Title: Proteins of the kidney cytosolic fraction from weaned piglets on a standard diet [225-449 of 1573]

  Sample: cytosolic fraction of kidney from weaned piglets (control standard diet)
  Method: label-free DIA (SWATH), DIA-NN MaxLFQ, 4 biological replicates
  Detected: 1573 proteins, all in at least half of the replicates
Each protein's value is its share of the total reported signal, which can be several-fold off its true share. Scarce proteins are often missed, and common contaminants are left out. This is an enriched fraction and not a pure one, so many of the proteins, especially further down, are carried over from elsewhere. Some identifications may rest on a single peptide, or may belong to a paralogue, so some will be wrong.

Rank	Gene name	Protein	Abundance (%)	Found in
225	MYH9		0.094	4/4
226	GSS		0.094	4/4
227	GC		0.092	4/4
228	HSD17B4		0.092	4/4
229	LOC110255331	Acyl-CoA thioester hydrolase/bile acid-CoA amino acid N-acetyltransferase domain-containing protein	0.092	4/4
230	ECHDC2		0.091	4/4
231	PTGR3		0.091	4/4
232	AHCY		0.091	4/4
233	CCDC6		0.09	4/4
234	CAPZA2		0.09	4/4
235	TST		0.09	4/4
236	DCXR		0.09	4/4
237	NQO2		0.089	4/4
238	PGD		0.089	4/4
239	TPM1		0.088	4/4
240	YWHAQ		0.088	4/4
241	PSMA1		0.087	4/4
242	HSPA9		0.087	4/4
243	ASPA		0.087	4/4
244	FTL		0.087	4/4
245	SPTAN1		0.087	4/4
246	A2M		0.086	4/4
247	CMPK1		0.086	4/4
248	BCAT2		0.086	4/4
249	CCT8		0.085	4/4
250	PGM1		0.085	4/4
251	PTBP1		0.084	4/4
252	CAPZA1		0.084	4/4
253	HSPA1B		0.084	4/4
254	RDX		0.084	4/4
255	CDH16		0.083	4/4
256	HRG		0.083	4/4
257	GRHPR		0.082	4/4
258	FTCD		0.082	4/4
259	COTL1		0.082	4/4
260	CLTC		0.081	4/4
261	PHYH		0.081	4/4
262	CALB1		0.081	4/4
263	CAP1		0.081	4/4
264	STIP1		0.081	4/4
265	GLYAT		0.08	4/4
266	SKP1		0.08	4/4
267	ATOX1		0.08	4/4
268	RGN		0.08	4/4
269	ATP1A1		0.079	4/4
270	BLVRA		0.078	4/4
271	RABL3		0.078	4/4
272	LOC396685	Serpin A3-8	0.078	4/4
273	RAB7A		0.078	4/4
274	CGNL1		0.077	4/4
275	GSTZ1		0.077	4/4
276	CALD1		0.077	4/4
277	MAN2B1		0.077	4/4
278	ANXA6		0.077	4/4
279	GGCT		0.077	4/4
280	ACTR3		0.076	4/4
281	CALR		0.076	4/4
282	MTHFD1		0.075	4/4
283	MPDZ		0.075	4/4
284	AK4		0.075	4/4
285	LRP2		0.075	4/4
286	P4HB		0.074	4/4
287	UBA1		0.074	4/4
288	HYI		0.073	4/4
289	CS		0.073	4/4
290	AOC1		0.072	4/4
291	HDAC6		0.072	4/4
292	ARPC2		0.072	4/4
293	ESD		0.071	4/4
294	HPX		0.07	4/4
295	HSP90B1		0.069	4/4
296	EWSR1		0.069	4/4
297	SAR1B		0.069	4/4
298	ACAA1		0.068	4/4
299	PPP2R1A		0.068	4/4
300	GPT2		0.068	4/4
301	CTSC		0.068	4/4
302	ELOC		0.068	4/4
303	HNRNPAB		0.068	4/4
304	FLNA		0.068	4/4
305	VAPA		0.067	4/4
306	PGM2		0.067	4/4
307	CAPNS1		0.066	4/4
308	USP5		0.066	4/4
309	ARF4		0.066	4/4
310	NPM1		0.066	4/4
311	KRT19		0.066	4/4
312	NID2		0.066	4/4
313	AKAP9		0.065	4/4
314	SCLY		0.065	4/4
315	LOC100155249	IF rod domain-containing protein	0.065	4/4
316	GM2A		0.064	4/4
317	HNRNPD		0.064	4/4
318	PRKAR2A		0.064	4/4
319	UFC1		0.064	4/4
320	ABAT		0.064	4/4
321	YWHAH		0.064	4/4
322	DPYSL2		0.064	4/4
323	ABHD14B		0.062	4/4
324	PDHB		0.062	4/4
325	GLUD1		0.062	4/4
326	GSR		0.061	4/4
327	ARHGAP1		0.061	4/4
328	TTLL3		0.061	4/4
329	NIT1		0.061	4/4
330	ALDH8A1		0.061	4/4
331	HMGCL		0.061	4/4
332	CKM		0.06	4/4
333	WDR1		0.06	4/4
334	VCL		0.06	4/4
335	SCRN2		0.06	4/4
336	COPA		0.06	4/4
337	DPYD		0.059	4/4
338	CCT4		0.059	4/4
339	PDCD6IP		0.059	4/4
340	SNX5		0.059	4/4
341	INMT		0.059	4/4
342	MAD2L1		0.058	4/4
343	GAPDHS		0.058	4/4
344	CCT2		0.058	4/4
345	TUBB4B		0.058	4/4
346	ACAT1		0.058	4/4
347	TXNDC17		0.058	4/4
348	CORO1B		0.058	4/4
349	ANP32A		0.058	4/4
350	PSMB1		0.057	4/4
351	SPTBN1		0.057	4/4
352	AKR1B1		0.057	4/4
353	EPB41L3		0.057	4/4
354	UFM1		0.056	4/4
355	LOC100517803	Glycine N-acyltransferase-like protein	0.056	4/4
356	PTMA		0.056	4/4
357	PDIA6		0.056	4/4
358	DLST		0.056	4/4
359	PMM2		0.055	4/4
360	SRI		0.055	4/4
361	IQGAP2		0.055	4/4
362	ATIC		0.055	4/4
363	PPID		0.054	4/4
364	PCBD1		0.054	4/4
365	PDXK		0.054	4/4
366	ATP6V1E1		0.054	4/4
367	AHNAK2		0.054	4/4
368	ARHGDIB		0.054	4/4
369	CCT6A		0.054	4/4
370	TLN1		0.054	4/4
371	FLNB		0.054	4/4
372	TCP1		0.053	4/4
373	PSMD5		0.053	4/4
374	PSME1		0.053	4/4
375	DHDH		0.053	4/4
376	ILF3		0.053	4/4
377	RAB35		0.053	4/4
378	GALK1		0.052	4/4
379	HSD17B10		0.052	4/4
380	NPC2		0.052	4/4
381	CCT7		0.052	4/4
382	CES1		0.052	4/4
383	EIF4A2		0.052	4/4
384	HNRNPA1		0.051	4/4
385	ACTN4		0.051	4/4
386	AKR1C3		0.051	4/4
387	ATP6V1A		0.051	4/4
388	LOC106504545	Serpin domain-containing protein	0.051	4/4
389	EIF3B		0.051	4/4
390	FABP4		0.051	4/4
391	PLS1		0.05	4/4
392	CLIC1		0.05	4/4
393	RAB14		0.05	4/4
394	F9		0.05	4/4
395	FBLN1		0.049	4/4
396	GLRX		0.049	4/4
397	CAPZB		0.049	4/4
398	HSPA5		0.048	4/4
399	PSMC2		0.048	4/4
400	UBE2L3		0.048	4/4
401	EPS8L2		0.048	4/4
402	LDHA		0.048	4/4
403	UPP2		0.048	4/4
404	CYFIP2		0.048	4/4
405	PLS3		0.048	4/4
406	ACMSD		0.048	4/4
407	ALDH1B1		0.048	4/4
408	ADHFE1		0.048	4/4
409	USP7		0.047	4/4
410	PSMC1		0.047	4/4
411	PSMC6		0.047	4/4
412	KRT18		0.047	4/4
413	PSMA4		0.047	4/4
414	NUDC		0.047	4/4
415	COPB1		0.046	4/4
416	VWA5A		0.046	3/4
417	VIM		0.046	4/4
418	RACK1		0.046	4/4
419	DMGDH		0.046	4/4
420	TUFM		0.046	4/4
421	DDT		0.046	4/4
422	MTAP		0.046	4/4
423	NPEPPS		0.046	4/4
424	RPSA		0.046	4/4
425	SHPK		0.046	4/4
426	HEXB		0.046	4/4
427	PTGR1		0.046	4/4
428	VPS29		0.046	4/4
429	SUGCT		0.045	4/4
430	ATP5F1B		0.045	4/4
431	TAGLN		0.045	4/4
432	FGA		0.045	4/4
433	RANBP1		0.045	4/4
434	CFB		0.045	4/4
435	CPOX		0.045	4/4
436	ALDH7A1		0.045	4/4
437	GDI1		0.045	4/4
438	ACSM4		0.045	4/4
439	SHMT1		0.044	4/4
440	GSN		0.044	4/4
441	PSMC3		0.044	4/4
442	MAP4		0.044	4/4
443	NPL		0.044	4/4
444	IGHM		0.044	4/4
445	THOP1		0.044	4/4
446	MAT2A		0.044	4/4
447	HPRT1		0.044	4/4
448	PDHA1		0.044	4/4
449	ANXA1		0.043	4/4